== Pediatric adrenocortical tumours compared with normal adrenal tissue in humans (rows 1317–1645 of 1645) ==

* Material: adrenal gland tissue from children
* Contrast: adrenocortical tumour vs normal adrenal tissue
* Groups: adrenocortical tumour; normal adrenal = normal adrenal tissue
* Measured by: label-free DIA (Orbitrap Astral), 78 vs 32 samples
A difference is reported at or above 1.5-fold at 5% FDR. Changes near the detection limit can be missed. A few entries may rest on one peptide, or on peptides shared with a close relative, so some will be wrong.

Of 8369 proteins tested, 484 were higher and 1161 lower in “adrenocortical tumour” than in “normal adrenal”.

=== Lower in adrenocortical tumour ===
gene name,name,factor
LLGL1,Lethal(2) giant larvae protein homolog 1,1.7-fold
MMP9,Matrix metalloproteinase-9,1.7-fold
RARRES2,Retinoic acid receptor responder protein 2,1.7-fold
PPP1R14A,Protein phosphatase 1 regulatory subunit 14A,1.7-fold
RGN,Regucalcin,1.7-fold
ANG,Angiogenin,1.7-fold
ITIH1,Inter-alpha-trypsin inhibitor heavy chain H1,1.7-fold
VWA5B2,von Willebrand factor A domain-containing protein 5B2,1.7-fold
ADGRA2,Adhesion G protein-coupled receptor A2,1.7-fold
PTPRA,Receptor-type tyrosine-protein phosphatase alpha,1.7-fold
SPNS3,"SPNS lysolipid transporter 3, sphingosine-1-phosphate (putative)",1.7-fold
FAM171A2,Protein FAM171A2,1.7-fold
RAP1A,Ras-related protein Rap-1A,1.7-fold
ATP8A1,Phospholipid-transporting ATPase IA,1.7-fold
DOCK9,Dedicator of cytokinesis protein 9,1.7-fold
NDUFB5,"NADH dehydrogenase [ubiquinone] 1 beta subcomplex subunit 5, mitochondrial",1.7-fold
PHYKPL,5-phosphohydroxy-L-lysine phospho-lyase,1.7-fold
PLCL1,Inactive phospholipase C-like protein 1,1.7-fold
COL4A2,Collagen alpha-2(IV) chain,1.7-fold
BDH2,Dehydrogenase/reductase SDR family member 6,1.7-fold
PCDH19,Protocadherin-19,1.7-fold
CLU,Clusterin,1.7-fold
ARHGAP24,Rho GTPase-activating protein 24,1.7-fold
ITGA9,Integrin alpha-9,1.7-fold
CHD3,Chromodomain-helicase-DNA-binding protein 3,1.7-fold
SRP19,Signal recognition particle 19 kDa protein,1.7-fold
CDK20,Cyclin-dependent kinase 20,1.7-fold
THY1,Thy-1 membrane glycoprotein,1.7-fold
GNAQ,Guanine nucleotide-binding protein G(q) subunit alpha,1.7-fold
CILP,Cartilage intermediate layer protein 1,1.7-fold
LOXL1,Lysyl oxidase homolog 1,1.7-fold
RAC1,Ras-related C3 botulinum toxin substrate 1,1.7-fold
DHRS11,Dehydrogenase/reductase SDR family member 11,1.7-fold
TTC7B,Tetratricopeptide repeat protein 7B,1.7-fold
TPPP3,Tubulin polymerization-promoting protein family member 3,1.7-fold
SIGLEC1,Sialoadhesin,1.7-fold
PKD2,Polycystin-2,1.7-fold
ARHGEF37,Rho guanine nucleotide exchange factor 37,1.7-fold
MT-ND6,NADH-ubiquinone oxidoreductase chain 6,1.7-fold
TUBB2B,Tubulin beta-2B chain,1.7-fold
SLC44A2,Choline transporter-like protein 2,1.7-fold
TMEM126B,"Complex I assembly factor TMEM126B, mitochondrial",1.7-fold
VEGFB,Vascular endothelial growth factor B,1.7-fold
SERPINA3,Alpha-1-antichymotrypsin,1.7-fold
PKP4,Plakophilin-4,1.7-fold
H1-1,Histone H1.1,1.7-fold
SERPINA7,Thyroxine-binding globulin,1.7-fold
IGKV2D-29,Immunoglobulin kappa variable 2D-29,1.7-fold
OLFM4,Olfactomedin-4,1.7-fold
VAMP2,Vesicle-associated membrane protein 2,1.7-fold
IDH2,"Isocitrate dehydrogenase [NADP], mitochondrial",1.7-fold
CGNL1,Cingulin-like protein 1,1.7-fold
POGLUT3,Protein O-glucosyltransferase 3,1.7-fold
ARRB2,Beta-arrestin-2,1.7-fold
RBPMS,RNA-binding protein with multiple splicing,1.7-fold
PTMS,Parathymosin,1.7-fold
SEPTIN7,Septin-7,1.7-fold
EPB41L5,Band 4.1-like protein 5,1.7-fold
EFS,Embryonal Fyn-associated substrate,1.7-fold
L3HYPDH,Trans-3-hydroxy-L-proline dehydratase,1.7-fold
IL6ST,Interleukin-6 receptor subunit beta,1.7-fold
RGS19,Regulator of G-protein signaling 19,1.7-fold
ABCB11,Bile salt export pump,1.7-fold
GP9,Platelet glycoprotein IX,1.7-fold
XYLB,Xylulose kinase,1.7-fold
IGKV2D-24/IGKV2-24,Probable non-functional immunoglobulin kappa variable 2D-24,1.7-fold
IGKV3D-11/IGKV3-11,Immunoglobulin kappa variable 3D-11,1.7-fold
KCTD10,BTB/POZ domain-containing adapter for CUL3-mediated RhoA degradation protein 3,1.7-fold
MYL12B/MYL12A,Myosin regulatory light chain 12B,1.7-fold
BTK,Tyrosine-protein kinase BTK,1.7-fold
NDUFS4,"NADH dehydrogenase [ubiquinone] iron-sulfur protein 4, mitochondrial",1.7-fold
PCSK9,Proprotein convertase subtilisin/kexin type 9,1.7-fold
GIMAP1,GTPase IMAP family member 1,1.7-fold
SNED1,"Sushi, nidogen and EGF-like domain-containing protein 1",1.7-fold
IGLV1-47,Immunoglobulin lambda variable 1-47,1.7-fold
SEC14L4,SEC14-like protein 4,1.7-fold
ATP1A2,Sodium/potassium-transporting ATPase subunit alpha-2,1.7-fold
LIMA1,LIM domain and actin-binding protein 1,1.7-fold
PLXNA3,Plexin-A3,1.7-fold
RRAD,GTP-binding protein RAD,1.7-fold
BCL7C,B-cell CLL/lymphoma 7 protein family member C,1.7-fold
SCO1,"Protein SCO1 homolog, mitochondrial",1.7-fold
JAK1,Tyrosine-protein kinase JAK1,1.7-fold
GTPBP2,GTP-binding protein 2,1.7-fold
COL4A1,Collagen alpha-1(IV) chain,1.7-fold
ALDH6A1,"Methylmalonate-semialdehyde/malonate-semialdehyde dehydrogenase [acylating], mitochondrial",1.7-fold
HPX,Hemopexin,1.7-fold
ABHD14B,Putative protein-lysine deacylase ABHD14B,1.7-fold
NFIA,Nuclear factor 1 A-type,1.7-fold
OXR1,Oxidation resistance protein 1,1.7-fold
KIF13A,Kinesin-like protein KIF13A,1.7-fold
ANGPTL6,Angiopoietin-related protein 6,1.7-fold
COA4,"Cytochrome c oxidase assembly factor 4 homolog, mitochondrial",1.7-fold
IGKJ1,Immunoglobulin kappa joining 1,1.7-fold
THSD4,Thrombospondin type-1 domain-containing protein 4,1.7-fold
ANXA11,Annexin A11,1.7-fold
ELK1,ETS domain-containing protein Elk-1,1.7-fold
SP2,Transcription factor Sp2,1.7-fold
FETUB,Fetuin-B,1.7-fold
DNTTIP1,Deoxynucleotidyltransferase terminal-interacting protein 1,1.7-fold
CAMK1G,calcium/calmodulin-dependent protein kinase,1.7-fold
ZBTB37,Zinc finger and BTB domain-containing protein 37,1.7-fold
BIN2,Bridging integrator 2,1.7-fold
WAS,Actin nucleation-promoting factor WAS,1.6-fold
HLA-E,"HLA class I histocompatibility antigen, alpha chain E",1.6-fold
MPST,3-mercaptopyruvate sulfurtransferase,1.6-fold
ABCG2,Broad substrate specificity ATP-binding cassette transporter ABCG2,1.6-fold
ADH5,Alcohol dehydrogenase class-3,1.6-fold
IGHV1-46,Immunoglobulin heavy variable 1-46,1.6-fold
LXN,Latexin,1.6-fold
CD151,CD151 antigen,1.6-fold
WRAP73,WD repeat-containing protein WRAP73,1.6-fold
ADD1,Alpha-adducin,1.6-fold
HLA-DRB1,"HLA class II histocompatibility antigen, DRB1 beta chain",1.6-fold
RCN1,Reticulocalbin-1,1.6-fold
CACHD1,VWFA and cache domain-containing protein 1,1.6-fold
TTR,Transthyretin,1.6-fold
H1-10,Histone H1.10,1.6-fold
SPTBN1,"Spectrin beta chain, non-erythrocytic 1",1.6-fold
ITIH3,Inter-alpha-trypsin inhibitor heavy chain H3,1.6-fold
GIMAP7,GTPase IMAP family member 7,1.6-fold
EML4,Echinoderm microtubule-associated protein-like 4,1.6-fold
PTPRC,Receptor-type tyrosine-protein phosphatase C,1.6-fold
PCDHGC3,Protocadherin gamma-C3,1.6-fold
RTN1,Reticulon-1,1.6-fold
ITGA3,Integrin alpha-3,1.6-fold
IGHG3,Immunoglobulin heavy constant gamma 3,1.6-fold
EHBP1,EH domain-binding protein 1,1.6-fold
PPP1R3E,Protein phosphatase 1 regulatory subunit 3E,1.6-fold
PDLIM5,PDZ and LIM domain protein 5,1.6-fold
DNPEP,Aspartyl aminopeptidase,1.6-fold
MID1,E3 ubiquitin-protein ligase Midline-1,1.6-fold
CCDC88B,Coiled-coil domain-containing protein 88B,1.6-fold
DCPS,m7GpppX diphosphatase,1.6-fold
GNPNAT1,Glucosamine 6-phosphate N-acetyltransferase,1.6-fold
NCS1,Neuronal calcium sensor 1,1.6-fold
CD53,Leukocyte surface antigen CD53,1.6-fold
ALDH1L2,Mitochondrial 10-formyltetrahydrofolate dehydrogenase,1.6-fold
CPQ,Carboxypeptidase Q,1.6-fold
AFM,Afamin,1.6-fold
CDC42EP4,Cdc42 effector protein 4,1.6-fold
SAA4,Serum amyloid A-4 protein,1.6-fold
CBR1,Carbonyl reductase [NADPH] 1,1.6-fold
PLCD3,"1-phosphatidylinositol 4,5-bisphosphate phosphodiesterase delta-3",1.6-fold
CTSL,Procathepsin L,1.6-fold
ATP9A,Probable phospholipid-transporting ATPase IIA,1.6-fold
SEPTIN10,Septin-10,1.6-fold
IGHV3-15,Immunoglobulin heavy variable 3-15,1.6-fold
PHAF1,Phagosome assembly factor 1,1.6-fold
A1BG,Alpha-1B-glycoprotein,1.6-fold
SEPTIN5,Septin-5,1.6-fold
AZGP1,Zinc-alpha-2-glycoprotein,1.6-fold
PLEK,Pleckstrin,1.6-fold
NR2F1,COUP transcription factor 1,1.6-fold
PLXNB1,Plexin-B1,1.6-fold
SGTB,Small glutamine-rich tetratricopeptide repeat-containing protein beta,1.6-fold
STAT5B,Signal transducer and activator of transcription 5B,1.6-fold
NOTCH3,Neurogenic locus notch homolog protein 3,1.6-fold
H2BC15,Histone H2B type 1-N,1.6-fold
ATP13A2,Polyamine-transporting ATPase 13A2,1.6-fold
CLDN5,Claudin-5,1.6-fold
GIPC3,PDZ domain-containing protein GIPC3,1.6-fold
COTL1,Coactosin-like protein,1.6-fold
PTPRJ,Receptor-type tyrosine-protein phosphatase eta,1.6-fold
NES,Nestin,1.6-fold
TBXAS1,Thromboxane-A synthase,1.6-fold
FYB1,FYN-binding protein 1,1.6-fold
RAB11FIP5,Rab11 family-interacting protein 5,1.6-fold
SERPINF2,Alpha-2-antiplasmin,1.6-fold
PEAK1,Inactive tyrosine-protein kinase PEAK1,1.6-fold
NAALAD2,N-acetylated-alpha-linked acidic dipeptidase 2,1.6-fold
DDI2,Protein DDI1 homolog 2,1.6-fold
CADM3,Cell adhesion molecule 3,1.6-fold
MT-ND4,NADH-ubiquinone oxidoreductase chain 4,1.6-fold
SRC,Proto-oncogene tyrosine-protein kinase Src,1.6-fold
TNS3,Tensin-3,1.6-fold
HMCN1,Hemicentin-1,1.6-fold
CCDC28A,Coiled-coil domain-containing protein 28A,1.6-fold
TTC8,Tetratricopeptide repeat protein 8,1.6-fold
MCAM,Cell surface glycoprotein MUC18,1.6-fold
C1RL,Complement C1r subcomponent-like protein,1.6-fold
MMRN2,Multimerin-2,1.6-fold
CORO1A,Coronin-1A,1.6-fold
SYBU,Syntabulin,1.6-fold
CDK16,Cyclin-dependent kinase 16,1.6-fold
SRI,Sorcin,1.6-fold
PTGFRN,Prostaglandin F2 receptor negative regulator,1.6-fold
LAMA4,Laminin subunit alpha-4,1.6-fold
LIMD1,LIM domain-containing protein 1,1.6-fold
SETD7,Histone-lysine N-methyltransferase SETD7,1.6-fold
ARPIN,Arpin,1.6-fold
LMNA,Prelamin-A/C,1.6-fold
PRR14,Proline-rich protein 14,1.6-fold
IGHV1-3,Immunoglobulin heavy variable 1-3,1.6-fold
FHL2,Four and a half LIM domains protein 2,1.6-fold
SDF2L1,Stromal cell-derived factor 2-like protein 1,1.6-fold
PI4KA,Phosphatidylinositol 4-kinase alpha,1.6-fold
SEPTIN2,Septin-2,1.6-fold
ACAD8,"Isobutyryl-CoA dehydrogenase, mitochondrial",1.6-fold
CYP1B1,Cytochrome P450 1B1,1.6-fold
ART4,Ecto-ADP-ribosyltransferase 4,1.6-fold
TRAF7,E3 ubiquitin-protein ligase TRAF7,1.6-fold
CBX6,Chromobox protein homolog 6,1.6-fold
MYCT1,Myc target protein 1,1.6-fold
GLUL,Glutamine synthetase,1.6-fold
NDUFA1,NADH dehydrogenase [ubiquinone] 1 alpha subcomplex subunit 1,1.6-fold
NDUFB9,NADH dehydrogenase [ubiquinone] 1 beta subcomplex subunit 9,1.6-fold
HDAC4,Histone deacetylase 4,1.6-fold
RBPJ,Recombining binding protein suppressor of hairless,1.6-fold
CLIC2,Chloride intracellular channel protein 2,1.6-fold
CRACD,Capping protein-inhibiting regulator of actin dynamics,1.6-fold
RASIP1,Ras-interacting protein 1,1.6-fold
NFATC2IP,NFATC2-interacting protein,1.6-fold
ASAP2,"Arf-GAP with SH3 domain, ANK repeat and PH domain-containing protein 2",1.6-fold
FOLR2,Folate receptor beta,1.6-fold
UNC13D,Protein unc-13 homolog D,1.6-fold
INPP5A,Inositol polyphosphate-5-phosphatase A,1.6-fold
BCL2L11,Bcl-2-like protein 11,1.6-fold
ITGA1,Integrin alpha-1,1.6-fold
GNAI1,Guanine nucleotide-binding protein G(i) subunit alpha-1,1.6-fold
DAPK3,Death-associated protein kinase 3,1.6-fold
SORD,Sorbitol dehydrogenase,1.6-fold
ADAP2,Arf-GAP with dual PH domain-containing protein 2,1.6-fold
CBY1,Protein chibby homolog 1,1.6-fold
OMA1,"Metalloendopeptidase OMA1, mitochondrial",1.6-fold
GSDMD,Gasdermin-D,1.6-fold
HP1BP3,Heterochromatin protein 1-binding protein 3,1.6-fold
TSC22D1,TSC22 domain family protein 1,1.6-fold
MPRIP,Myosin phosphatase Rho-interacting protein,1.6-fold
MAGI3,"Membrane-associated guanylate kinase, WW and PDZ domain-containing protein 3",1.6-fold
PLXNB3,Plexin-B3,1.6-fold
PLEKHO2,Pleckstrin homology domain-containing family O member 2,1.6-fold
PLPP7,Inactive phospholipid phosphatase 7,1.6-fold
HYI,Putative hydroxypyruvate isomerase,1.6-fold
RUNDC3B,RUN domain-containing protein 3B,1.6-fold
DOCK2,Dedicator of cytokinesis protein 2,1.6-fold
SEMA6A,Semaphorin-6A,1.6-fold
IGKV3-20,Immunoglobulin kappa variable 3-20,1.6-fold
PTPRK,Receptor-type tyrosine-protein phosphatase kappa,1.6-fold
SPTAN1,"Spectrin alpha chain, non-erythrocytic 1",1.6-fold
PLXNB2,Plexin-B2,1.6-fold
HRAS,GTPase HRas,1.6-fold
PGLYRP2,N-acetylmuramoyl-L-alanine amidase,1.6-fold
ZC3H6,Zinc finger CCCH domain-containing protein 6,1.6-fold
TRIM5,Tripartite motif-containing protein 5,1.6-fold
HMGB1,High mobility group protein B1,1.6-fold
CRLF3,Cytokine receptor-like factor 3,1.5-fold
PTEN,"Phosphatidylinositol 3,4,5-trisphosphate 3-phosphatase and dual-specificity protein phosphatase PTEN",1.5-fold
IGHV3-38,Probable non-functional immunoglobulin heavy variable 3-38,1.5-fold
AFDN,Afadin,1.5-fold
HLA-C,"HLA class I histocompatibility antigen, C alpha chain",1.5-fold
ARHGEF10L,Rho guanine nucleotide exchange factor 10-like protein,1.5-fold
ANTXR1,Anthrax toxin receptor 1,1.5-fold
PPP1R9B,Neurabin-2,1.5-fold
PGM2,Phosphopentomutase,1.5-fold
MAP2K6,Dual specificity mitogen-activated protein kinase kinase 6,1.5-fold
ATP11C,Phospholipid-transporting ATPase IG,1.5-fold
PXDC1,PX domain-containing protein 1,1.5-fold
NEURL1B,E3 ubiquitin-protein ligase NEURL1B,1.5-fold
LAMTOR2,Ragulator complex protein LAMTOR2,1.5-fold
ACVRL1,Activin receptor type-1-like,1.5-fold
EPN2,Epsin-2,1.5-fold
HLA-DRA,"HLA class II histocompatibility antigen, DR alpha chain",1.5-fold
SETD2,Histone-lysine N-methyltransferase SETD2,1.5-fold
H4C1,Histone H4,1.5-fold
IGLV6-57,Immunoglobulin lambda variable 6-57,1.5-fold
NT5C3B,7-methylguanosine phosphate-specific 5'-nucleotidase,1.5-fold
PICK1,PRKCA-binding protein,1.5-fold
CACNA2D1,Voltage-dependent calcium channel subunit alpha-2/delta-1,1.5-fold
SDC3,Syndecan-3,1.5-fold
ZDHHC8,Palmitoyltransferase ZDHHC8,1.5-fold
EGFR,Epidermal growth factor receptor,1.5-fold
ADCY9,Adenylate cyclase type 9,1.5-fold
PPL,Periplakin,1.5-fold
DIP2A,Disco-interacting protein 2 homolog A,1.5-fold
RPIA,Ribose-5-phosphate isomerase,1.5-fold
MAN1A1,"Mannosyl-oligosaccharide 1,2-alpha-mannosidase IA",1.5-fold
MYO1F,Unconventional myosin-If,1.5-fold
BRK1,Protein BRICK1,1.5-fold
SNX18,Sorting nexin-18,1.5-fold
PLCB4,"1-phosphatidylinositol 4,5-bisphosphate phosphodiesterase beta-4",1.5-fold
RANBP17,Ran-binding protein 17,1.5-fold
FCN3,Ficolin-3,1.5-fold
CYP2S1,Cytochrome P450 2S1,1.5-fold
HLA-F,"HLA class I histocompatibility antigen, alpha chain F",1.5-fold
CTNNA1,Catenin alpha-1,1.5-fold
NCF4,Neutrophil cytosol factor 4,1.5-fold
HSPB3,Heat shock protein beta-3,1.5-fold
LAMB1,Laminin subunit beta-1,1.5-fold
SLC2A10,"Solute carrier family 2, facilitated glucose transporter member 10",1.5-fold
PTPRU,Receptor-type tyrosine-protein phosphatase U,1.5-fold
ICAM2,Intercellular adhesion molecule 2,1.5-fold
RWDD3,RWD domain-containing protein 3,1.5-fold
AKAP1,"A-kinase anchor protein 1, mitochondrial",1.5-fold
PARVG,Gamma-parvin,1.5-fold
PLPP1,Phospholipid phosphatase 1,1.5-fold
HLA-A,"HLA class I histocompatibility antigen, A alpha chain",1.5-fold
AGFG2,Arf-GAP domain and FG repeat-containing protein 2,1.5-fold
AMOT,Angiomotin,1.5-fold
MYO1B,Unconventional myosin-Ib,1.5-fold
SHFL,Shiftless antiviral inhibitor of ribosomal frameshifting protein,1.5-fold
BMPR2,Bone morphogenetic protein receptor type-2,1.5-fold
VASH1,Tubulinyl-Tyr carboxypeptidase 1,1.5-fold
IGHV1-69,Immunoglobulin heavy variable 1-69,1.5-fold
AASS,"Alpha-aminoadipic semialdehyde synthase, mitochondrial",1.5-fold
CPN1,Carboxypeptidase N catalytic chain,1.5-fold
FARP2,"FERM, ARHGEF and pleckstrin domain-containing protein 2",1.5-fold
SMG7,Nonsense-mediated mRNA decay factor SMG7,1.5-fold
NFATC2,"Nuclear factor of activated T-cells, cytoplasmic 2",1.5-fold
IFT56,Intraflagellar transport protein 56,1.5-fold
VASP,Vasodilator-stimulated phosphoprotein,1.5-fold
BCAT1,"Branched-chain-amino-acid aminotransferase, cytosolic",1.5-fold
PCDHGB7,Protocadherin gamma-B7,1.5-fold
ATP1B1,Sodium/potassium-transporting ATPase subunit beta-1,1.5-fold
INO80,Chromatin-remodeling ATPase INO80,1.5-fold
TLN1,Talin-1,1.5-fold
COL4A3,Collagen alpha-3(IV) chain,1.5-fold
SNX33,Sorting nexin-33,1.5-fold
CHMP6,Charged multivesicular body protein 6,1.5-fold
NMNAT3,Nicotinamide/nicotinic acid mononucleotide adenylyltransferase 3,1.5-fold
LMNB2,Lamin-B2,1.5-fold
SUFU,Suppressor of fused homolog,1.5-fold
IQGAP3,Ras GTPase-activating-like protein IQGAP3,1.5-fold
ATXN1,Ataxin-1,1.5-fold
FKBP7,Peptidyl-prolyl cis-trans isomerase FKBP7,1.5-fold
CUEDC1,CUE domain-containing protein 1,1.5-fold
CTSH,Pro-cathepsin H,1.5-fold
GRAP2,GRB2-related adapter protein 2,1.5-fold
MOB3C,MOB kinase activator 3C,1.5-fold